**Liver proteome of male C57BL/6J mice fed normal chow (1 to 234 of 5387)**

Livers were taken from adult male C57BL/6J mice kept on standard chow for 16 weeks, the control arm of a study of a high-fat/high-sucrose diet. Tissue was lysed without denaturant and the soluble supernatant was kept. Free cysteine thiols were capped with N-ethylmaleimide, and reversibly oxidized cysteines were reduced and tagged with a biotin-maleimide before digestion and label-free quantification.

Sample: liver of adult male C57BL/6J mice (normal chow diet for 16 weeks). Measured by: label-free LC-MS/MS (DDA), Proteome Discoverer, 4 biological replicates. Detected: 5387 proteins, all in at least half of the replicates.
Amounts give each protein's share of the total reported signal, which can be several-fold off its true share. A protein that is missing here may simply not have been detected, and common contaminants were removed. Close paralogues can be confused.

Gene,Accession,Protein name,Abundance (%)
Cps1,Q8C196,"Carbamoyl-phosphate synthase [ammonia], mitochondrial",6.5
Fabp1,P12710,"Fatty acid-binding protein, liver",1.2
Hbbt1,A8DUP0,Beta-globin,1.1
Bhmt,O35490,Betaine--homocysteine S-methyltransferase 1,1
Ass1,P16460,Argininosuccinate synthase,0.95
Acaa2,Q8BWT1,"3-ketoacyl-CoA thiolase, mitochondrial",0.94
Aldh1l1,Q8R0Y6,Cytosolic 10-formyltetrahydrofolate dehydrogenase,0.92
Atp5f1b,P56480,"ATP synthase F(1) complex catalytic subunit beta, mitochondrial",0.88
Aldob,Q91Y97,Fructose-bisphosphate aldolase B,0.88
Atp5f1a,Q03265,"ATP synthase F(1) complex subunit alpha, mitochondrial",0.81
Arg1,Q61176,Arginase-1,0.81
Glud1,P26443,"Glutamate dehydrogenase 1, mitochondrial",0.81
Gstp1,P19157,Glutathione S-transferase P 1,0.8
Mup22,Q4FZE8,Major urinary protein 1,0.79
Hspa5,Q3TWF2,78 kDa glucose-regulated protein,0.78
P4hb,P09103,Protein disulfide-isomerase,0.76
Alb,Q546G4,Serum albumin,0.75
Selenbp2,A0A0R4J135,Methanethiol oxidase,0.72
Aldh2,P47738,"Aldehyde dehydrogenase, mitochondrial",0.72
Aldh1a1,P24549,Aldehyde dehydrogenase 1A1,0.69
Gstm1,P10649,Glutathione S-transferase Mu 1,0.69
Ca3,P16015,Carbonic anhydrase 3,0.62
Hspd1,P63038,"60 kDa heat shock protein, mitochondrial",0.61
Hba-a1,Q91VB8,Alpha globin 1,0.6
EG433182,Q5FW97,phosphopyruvate hydratase,0.59
Hmgcs2,P54869,"Hydroxymethylglutaryl-CoA synthase, mitochondrial",0.58
Hspa8,P63017,Heat shock cognate 71 kDa protein,0.55
Hsp90ab1,Q71LX8,Heat shock protein 84b,0.52
Actg1,P63260,"Actin, cytoplasmic 2",0.48
Hspa9,P38647,"Stress-70 protein, mitochondrial",0.46
Adh1,P00329,Alcohol dehydrogenase 1,0.46
Gsta3,P30115,Glutathione S-transferase A3,0.46
Pcx,E9QPD7,Pyruvate carboxylase,0.45
Ahcy,Q3TF14,Adenosylhomocysteinase,0.45
Gapdh,A0A0A0MQF6,Glyceraldehyde-3-phosphate dehydrogenase,0.45
Ces1d,Q8VCT4,Carboxylesterase 1D,0.44
Hsp90b1,P08113,Endoplasmin,0.43
Vcp,Q01853,Transitional endoplasmic reticulum ATPase,0.43
Asl,Q3UUH0,Argininosuccinate lyase,0.42
Sord,Q64442,Sorbitol dehydrogenase,0.41
Eef1a1,P10126,Elongation factor 1-alpha 1,0.4
Scp2,P32020,Sterol carrier protein 2,0.4
Prdx1,P35700,Peroxiredoxin-1,0.4
Fbp1,Q9QXD6,"Fructose-1,6-bisphosphatase 1",0.39
Acox1,Q9R0H0,Peroxisomal acyl-coenzyme A oxidase 1,0.38
Tkfc,Q8VC30,Triokinase/FMN cyclase,0.38
Acsl1,D3Z041,Long-chain-fatty-acid--CoA ligase,0.38
Rgn,Q64374,Regucalcin,0.37
Dmgdh,Q9DBT9,"Dimethylglycine dehydrogenase, mitochondrial",0.36
Pgk1,P09411,Phosphoglycerate kinase 1,0.36
Idh1,Q8C338,Isocitrate dehydrogenase,0.36
Got2,P05202,"Aspartate aminotransferase, mitochondrial",0.35
Pdia3,P27773,Protein disulfide-isomerase A3,0.34
Sardh,Q99LB7,"Sarcosine dehydrogenase, mitochondrial",0.34
Prdx6,O08709,Peroxiredoxin-6,0.34
Etfa,Q99LC5,"Electron transfer flavoprotein subunit alpha, mitochondrial",0.33
Otc,Q543H3,"Ornithine transcarbamylase, mitochondrial",0.33
Fah,P35505,Fumarylacetoacetase,0.32
Mdh1,P14152,"Malate dehydrogenase, cytoplasmic",0.31
Akr1c6,Q3UEM0,NADP-dependent oxidoreductase domain-containing protein,0.3
Fasn,P19096,Fatty acid synthase,0.3
Ywhae,P62259,14-3-3 protein epsilon,0.3
Hadha,Q8BMS1,"Trifunctional enzyme subunit alpha, mitochondrial",0.3
Mdh2,P08249,"Malate dehydrogenase, mitochondrial",0.3
Aldh6a1,Q9EQ20,"Methylmalonate-semialdehyde/malonate-semialdehyde dehydrogenase [acylating], mitochondrial",0.29
Calr,B2MWM9,Calreticulin,0.29
Ephx2,Q3UQ71,AB hydrolase-1 domain-containing protein,0.28
Tkt,P40142,Transketolase,0.28
Hpd,P49429,4-hydroxyphenylpyruvate dioxygenase,0.28
Cyp2f2,P33267,Cytochrome P450 2F2,0.26
Etfb,Q9DCW4,Electron transfer flavoprotein subunit beta,0.26
Tuba1c,Q3TIZ0,Tubulin alpha chain,0.26
Ldha,Q3TCI7,L-lactate dehydrogenase,0.26
Gnmt,Q9QXF8,Glycine N-methyltransferase,0.26
Tpi1,P17751,Triosephosphate isomerase,0.25
Ces1f,Q91WU0,Carboxylesterase 1F,0.25
Pdia6,Q3TJL8,Protein disulfide-isomerase A6,0.24
Aldh4a1,Q8CHT0,"Delta-1-pyrroline-5-carboxylate dehydrogenase, mitochondrial",0.24
Ces3a,Q63880,Carboxylesterase 3A,0.24
Gstz1,A0A1Y7VJZ2,maleylacetoacetate isomerase,0.23
Rrbp1,Q99PL5,Ribosome-binding protein 1,0.23
Mthfd1,Q922D8,"C-1-tetrahydrofolate synthase, cytoplasmic",0.23
Acaa1a,Q921H8,"3-ketoacyl-CoA thiolase A, peroxisomal",0.22
Acat1,Q8QZT1,"Acetyl-CoA acetyltransferase, mitochondrial",0.21
Cyp2e1,Q05421,Cytochrome P450 2E1,0.21
Canx,Q5SUC3,Calnexin,0.21
Ftcd,Q91XD4,Formimidoyltransferase-cyclodeaminase,0.21
Ehhadh,Q9DBM2,Peroxisomal bifunctional enzyme,0.21
aco1,Q8VDC3,Cytoplasmic aconitase,0.2
Acat3,Q80X81,Acetyl-Coenzyme A acetyltransferase 3,0.2
Hyou1,Q9JKR6,Hypoxia up-regulated protein 1,0.2
Tubb4b,P68372,Tubulin beta-4B chain,0.2
Glul,P15105,Glutamine synthetase,0.2
Hspe1,Q4KL76,"10 kDa heat shock protein, mitochondrial",0.2
Aco2,Q99KI0,"Aconitate hydratase, mitochondrial",0.2
Pdia4,A0A0R4J0Z1,Protein disulfide-isomerase A4,0.2
Aldh8a1,Q8BH00,2-aminomuconic semialdehyde dehydrogenase,0.2
Aox3,G3X982,Aldehyde oxidase 3,0.2
Cyp2d26,A0A0R4IZY2,Cytochrome P450,0.2
Gpx1,P11352,Glutathione peroxidase 1,0.19
Adk,P55264,Adenosine kinase,0.19
Rida,P52760,2-iminobutanoate/2-iminopropanoate deaminase,0.19
Eef2,P58252,Elongation factor 2,0.19
Myh9,Q8VDD5,Myosin-9,0.19
Pah,P16331,Phenylalanine-4-hydroxylase,0.19
Slc25a5,P51881,ADP/ATP translocase 2,0.18
Haao,Q78JT3,"3-hydroxyanthranilate 3,4-dioxygenase",0.18
Atp5pd,Q9DCX2,"ATP synthase peripheral stalk subunit d, mitochondrial",0.18
Cyp2d10,P24456,Cytochrome P450 2D10,0.18
Ppia,Q3TE63,Peptidyl-prolyl cis-trans isomerase,0.17
Pygl,Q9ET01,"Glycogen phosphorylase, liver form",0.17
Ephx1,Q9D379,Epoxide hydrolase 1,0.17
Suclg2,Q9Z2I8,"Succinate--CoA ligase [GDP-forming] subunit beta, mitochondrial",0.16
Aldh9a1,A7VL18,Gamma-aminobutyraldehyde dehydrogenase,0.16
Hbb-b2,Q54AH9,Beta-2-globin,0.16
Tf,Q921I1,Serotransferrin,0.16
Cyb5a,P56395,Cytochrome b5,0.16
Abcd3,P55096,ATP-binding cassette sub-family D member 3,0.16
Anxa6,P14824,Annexin A6,0.16
Pklr,E9Q509,Pyruvate kinase,0.16
Hsd17b10,Q99N15,17beta-hydroxysteroid dehydrogenase type 10/short chain L-3-hydroxyacyl-CoA dehydrogenase,0.15
Pgm1,Q66JR7,Pgm2 protein,0.15
Acsf2,Q8VCW8,"Medium-chain acyl-CoA ligase ACSF2, mitochondrial",0.15
Slc25a13,Q9QXX4,"Electrogenic aspartate/glutamate antiporter SLC25A13, mitochondrial",0.15
Phb2,O35129,Prohibitin-2,0.15
Abhd14b,E9QN99,Abhydrolase domain containing 14b,0.15
Ywhaz,P63101,14-3-3 protein zeta/delta,0.15
C3,P01027,Complement C3,0.14
Mttp,O08601,Microsomal triglyceride transfer protein large subunit,0.14
Akr1a1,Q3UJW9,Aldo-keto reductase family 1 member A1,0.14
Snd1,Q3TW51,Staphylococcal nuclease domain-containing protein,0.14
Cth,Q8VCN5,Cystathionine gamma-lyase,0.14
Ugt2b1,Q8R084,UDP-glucuronosyltransferase,0.14
Lap3,Q9CPY7,Cytosol aminopeptidase,0.14
Fh,P97807,"Fumarate hydratase, mitochondrial",0.14
Acsm1,Q91VA0,"Acyl-coenzyme A synthetase ACSM1, mitochondrial",0.14
Decr1,Q9CQ62,"2,4-dienoyl-CoA reductase [(3E)-enoyl-CoA-producing], mitochondrial",0.14
Hsd17b4,P51660,Peroxisomal multifunctional enzyme type 2,0.14
Apoe,P08226,Apolipoprotein E,0.14
Ugt1a1,Q63886,UDP-glucuronosyltransferase 1A1,0.14
Uqcrfs1,Q9CR68,"Cytochrome b-c1 complex subunit Rieske, mitochondrial",0.14
Rdh7,O88451,Retinol dehydrogenase 7,0.14
Uqcrc1,Q3TIC8,"Cytochrome b-c1 complex subunit 1, mitochondrial",0.14
Hadh,Q61425,"Hydroxyacyl-coenzyme A dehydrogenase, mitochondrial",0.13
Uba1,A0A1S6GWH5,E1 ubiquitin-activating enzyme,0.13
Hadhb,Q99JY0,"Trifunctional enzyme subunit beta, mitochondrial",0.13
Uroc1,Q3UEL5,urocanate hydratase,0.13
Hal,P35492,Histidine ammonia-lyase,0.13
Got1,P05201,"Aspartate aminotransferase, cytoplasmic",0.13
Hsd11b1,P50172,11-beta-hydroxysteroid dehydrogenase 1,0.13
Sdhb,Q9CQA3,"Succinate dehydrogenase [ubiquinone] iron-sulfur subunit, mitochondrial",0.13
Acadvl,P50544,"Very long-chain specific acyl-CoA dehydrogenase, mitochondrial",0.13
Aass,Q99K67,"Alpha-aminoadipic semialdehyde synthase, mitochondrial",0.13
Mat1a,Q91X83,S-adenosylmethionine synthase isoform type-1,0.12
Aldh7a1,Q9DBF1,Alpha-aminoadipic semialdehyde dehydrogenase,0.12
Pgrmc1,Q3TH84,Cytochrome b5 heme-binding domain-containing protein,0.12
Fmo5,P97872,Flavin-containing monooxygenase 5,0.12
Serpina3k,A0A0R4J0I1,"Serine (or cysteine) peptidase inhibitor, clade A, member 3K",0.12
Atp1a1,Q8VDN2,Sodium/potassium-transporting ATPase subunit alpha-1,0.12
Slc27a2,O35488,Long-chain fatty acid transport protein 2,0.12
Adh5,P28474,Alcohol dehydrogenase class-3,0.12
Pbld1,K3W4L7,Phenazine biosynthesis-like protein domain containing 1,0.12
Oat,Q3TG75,Ornithine aminotransferase,0.12
Anxa5,P48036,Annexin A5,0.12
Aadac,Q99PG0,Arylacetamide deacetylase,0.12
Etfdh,Q921G7,"Electron transfer flavoprotein-ubiquinone oxidoreductase, mitochondrial",0.12
Phb1,P67778,Prohibitin 1,0.12
Ndrg2,Q9QYG0,Protein NDRG2,0.12
Uqcrc2,Q9DB77,"Cytochrome b-c1 complex subunit 2, mitochondrial",0.12
Apoa1,Q00623,Apolipoprotein A-I,0.12
Cyp2c29,Q64458,Cytochrome P450 2C29,0.12
Sec14l2,Q99J08,SEC14-like protein 2,0.12
Aifm1,Q9Z0X1,"Apoptosis-inducing factor 1, mitochondrial",0.11
COX2,A0A023J6F3,Cytochrome c oxidase subunit 2,0.11
Uox,P25688,Uricase,0.11
Csad,Q9DBE0,Cysteine sulfinic acid decarboxylase,0.11
Acads,Q07417,"Short-chain specific acyl-CoA dehydrogenase, mitochondrial",0.11
Eci1,P42125,"Enoyl-CoA delta isomerase 1, mitochondrial",0.11
Ugdh,Q3TS38,UDP-glucose 6-dehydrogenase,0.11
Rpn1,Q91YQ5,Dolichyl-diphosphooligosaccharide--protein glycosyltransferase subunit 1,0.11
Iqgap2,Q3UQ44,Ras GTPase-activating-like protein IQGAP2,0.11
Ugp2,Q91ZJ5,UTP--glucose-1-phosphate uridylyltransferase,0.11
Rpsa,B2CY77,Laminin receptor,0.11
Me1,P06801,NADP-dependent malic enzyme,0.11
Hdlbp,Q3V1M8,K Homology domain-containing protein,0.11
Prdx5,P99029,"Peroxiredoxin-5, mitochondrial",0.11
Glo1,A5GZX3,Lactoylglutathione lyase,0.11
Prdx2,Q61171,Peroxiredoxin-2,0.11
Rpl6,P47911,Large ribosomal subunit protein eL6,0.11
Grhpr,Q91Z53,Glyoxylate reductase/hydroxypyruvate reductase,0.11
Cs,Q9CZU6,"Citrate synthase, mitochondrial",0.1
Eif4a1,Q3TFG3,ATP-dependent RNA helicase,0.1
Cpt2,P52825,"Carnitine O-palmitoyltransferase 2, mitochondrial",0.1
Dld,O08749,"Dihydrolipoyl dehydrogenase, mitochondrial",0.1
Rpn2,Q3U505,Dolichyl-diphosphooligosaccharide--protein glycosyltransferase subunit 2,0.1
Tst,P52196,Thiosulfate sulfurtransferase,0.1
Ppa1,Q4FK49,inorganic diphosphatase,0.1
Serpina1d,Q00897,Alpha-1-antitrypsin 1-4,0.1
Fdps,Q4FJN9,Farnesyl pyrophosphate synthase,0.1
Suox,Q8R086,"Sulfite oxidase, mitochondrial",0.098
Cyp2c54,Q6XVG2,Cytochrome P450 2C54,0.098
Tpm3,E9Q5J9,"Tropomyosin 3, gamma",0.098
Acox2,Q9QXD1,Peroxisomal acyl-coenzyme A oxidase 2,0.097
Acadl,A0A0R4J083,"Long-chain specific acyl-CoA dehydrogenase, mitochondrial",0.097
Hsp90aa1,P07901,Heat shock protein HSP 90-alpha,0.097
Cltc,Q5SXR6,Clathrin heavy chain,0.097
Atp5pb,Q9CQQ7,"ATP synthase peripheral stalk subunit b, mitochondrial",0.096
Atp5po,Q9DB20,"ATP synthase peripheral stalk subunit OSCP, mitochondrial",0.096
Por,P37040,NADPH--cytochrome P450 reductase,0.096
Mgst1,E9QJW0,glutathione transferase,0.095
Inmt,P40936,Indolethylamine N-methyltransferase,0.095
Cyp2a12,P56593,Cytochrome P450 2A12,0.095
Rps4x,P62702,Small ribosomal subunit protein eS4,0.094
Pebp1,Q3TGC5,Phosphatidylethanolamine-binding protein 1,0.094
Cyb5r3,Q9DCN2,NADH-cytochrome b5 reductase 3,0.094
Tufm,Q8BFR5,"Elongation factor Tu, mitochondrial",0.093
Ak3,Q9WTP7,"GTP:AMP phosphotransferase AK3, mitochondrial",0.093
Immt,Q8CAQ8,MICOS complex subunit Mic60,0.093
Abat,P61922,"4-aminobutyrate aminotransferase, mitochondrial",0.092
Shmt2,Q9CZN7,"Serine hydroxymethyltransferase, mitochondrial",0.091
Gcdh,A0A0A0MQ68,Glutaryl-Coenzyme A dehydrogenase,0.091
Ces2a,Q8QZR3,Pyrethroid hydrolase Ces2a,0.091
Ncl,P09405,Nucleolin,0.091
Akr1c13,Q571M4,MKIAA4014 protein,0.09
Hspa4,Q571M2,Heat shock 70 kDa protein 4,0.089
Rpl13,P47963,Large ribosomal subunit protein eL13,0.089
Qdpr,Q8BVI4,Dihydropteridine reductase,0.089
Ddt,Q3UNI8,D-dopachrome tautomerase,0.088
Nme1nme2,E9PZF0,Nucleoside diphosphate kinase,0.088
Pls3,B1AX58,Plastin 3 (T-isoform),0.088
Rdx,Q3U111,FERM domain-containing protein,0.086
Cbs,Q91WT9,Cystathionine beta-synthase,0.086
Nudt7,Q99P30,Peroxisomal coenzyme A diphosphatase NUDT7,0.086
Sdha,Q8K2B3,"Succinate dehydrogenase [ubiquinone] flavoprotein subunit, mitochondrial",0.086

Urea-cycle enzymes dominate the top of the list, with carbamoyl-phosphate synthase 1 far ahead of the rest and argininosuccinate synthase, arginase-1 and argininosuccinate lyase also high. Alongside them are other hallmarks of hepatocytes, including liver fatty acid-binding protein, betaine–homocysteine methyltransferase, aldolase B and major urinary protein. The beta- and alpha-globin chains come from blood retained in the liver.